ARP7 Actin-related protein 7, Arabidopsis thaliana

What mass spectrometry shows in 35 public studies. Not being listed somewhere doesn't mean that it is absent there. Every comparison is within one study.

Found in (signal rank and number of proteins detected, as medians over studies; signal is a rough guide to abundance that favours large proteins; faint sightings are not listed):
  shoot [no. 1000 of 4400 (3 studies, 660 to 3700)]
  cell suspension culture [no. 1200 of 4800 (1 study)]
  cultured cells [no. 1400 of 3500 (3 studies, 1200 to 3700)]
  root [no. 2200 of 5700 (6 studies, 1200 to 4000)]
  whole plant [no. 2400 of 4900 (3 studies, 660 to 5600)]
  leaf [no. 2300 of 4300 (1 study)]
  seed [no. 3200 of 7800 (1 study)]
  mature pollen [no. 2200 of 3700 (1 study)]
  dry seed [no. 1900 of 2800 (1 study)]
  seedling [no. 2900 of 5800 (7 studies, 1800 to 3500)]

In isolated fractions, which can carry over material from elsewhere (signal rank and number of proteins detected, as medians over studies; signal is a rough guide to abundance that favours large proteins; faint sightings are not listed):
  leaf nuclei, nuclear extract [no. 130 of 1600 (1 study)]
  cell suspension culture, soluble fraction [no. 810 of 6000 (1 study)]
  inflorescence, nuclei-enriched extract [no. 780 of 3200 (1 study)]
  seed, polysomes [no. 1400 of 6400 (1 study)]

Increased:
  6-day-old Arabidopsis thaliana Col-0 seedlings | lincomycin vs untreated, in Col-0 | 1.7-fold (n=3)
  Arabidopsis thaliana plants | carbon starvation vs control with carbon, in atg7 knockout | 2.1-fold (n=4)
  Arabidopsis thaliana plants | carbon starvation vs control with carbon, in atg8 nine-gene mutant | 4.2-fold (n=4)

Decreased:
  seeds of Arabidopsis thaliana accession Cvi-0 vs seeds of Arabidopsis thaliana accession Col-0 | Cvi-0 vs Col-0, imbibed seeds, monosomal fraction | 2.6-fold (n=3)
  shoots of 14-day-old Arabidopsis thaliana seedlings grown on MS Gelzan plates | proUBQ10::sfGFP-MfnG (OMY-producing) vs wild type | 1.7-fold (n=3)

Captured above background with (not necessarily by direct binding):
  anti-GFP pull-downs from leaves of adult Arabidopsis thaliana plants inoculated with Pseudomonas syringae pv. tomato DC3000 hrcC- | YFP-RH3 pull-down vs untransformed control, Pst DC3000 hrcC- inoculated | quantified only in RH3 hrcC- (n=3)
  anti-GFP pull-downs from leaves of adult Arabidopsis thaliana plants inoculated with Pseudomonas syringae pv. tomato DC3000 (HopZ1a) | YFP-RH3 pull-down vs untransformed control, Pst DC3000 (HopZ1a) inoculated | quantified only in RH3 HopZ1a (n=3)
  streptavidin pull-downs from biotin-treated 7-day-old Arabidopsis thaliana seedlings | GBPL3-TurboID-3HA pull-down vs wild-type control pull-down | quantified only in GBPL3 bait (n=2)
  anti-GFP pull-downs from three-week-old Arabidopsis thaliana plants | SWP73A-YFP pull-down vs YFP-only control | 68-fold (n=6)
  anti-GFP pull-downs from three-week-old Arabidopsis thaliana plants | SWP73B-YFP pull-down vs YFP-only control | 650-fold (n=6)
  anti-GFP pull-downs from three-week-old Arabidopsis thaliana plants | SWI3D-YFP pull-down vs YFP-only control | 630-fold (n=3)
  anti-GFP pull-downs from three-week-old Arabidopsis thaliana plants | BSH-YFP pull-down vs YFP-only control | 550-fold (n=4)
  streptavidin pull-downs from Arabidopsis thaliana seedlings expressing RGA-TurboID vs streptavidin pull-downs from Arabidopsis thaliana seedlings expressing GFP-TurboID | RGA-TurboID pull-down vs GFP-TurboID control | 2.8-fold (n=3)
  biotin-labelled streptavidin pull-downs from transgenic Arabidopsis thaliana seedlings expressing nuclear TurboID-YFP | histone H2B-TurboID pull-down vs nuclear TurboID-YFP control | 2.8-fold (n=3)
  GFP-trap pull-downs from nuclei of Arabidopsis thaliana shoot tissue | CHR4 pull-down vs YFP alone | 3.5-fold (n=3)